**MRPS33, Small ribosomal subunit protein mS33 in Sus scrofa [A0A4X1V2H3]**

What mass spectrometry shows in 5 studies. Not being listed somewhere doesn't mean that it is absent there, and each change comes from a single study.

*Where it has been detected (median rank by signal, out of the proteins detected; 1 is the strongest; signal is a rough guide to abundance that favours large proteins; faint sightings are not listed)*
cecum: rank 1700 of 3500 (1 study)
pancreas: rank 2600 of 6000 (1 study)
pancreatic ductal organoids: rank 3700 of 8300 (1 study)
anterior pituitary cells: rank 3600 of 6400 (1 study)
pituitary gland: rank 4300 of 6400 (1 study)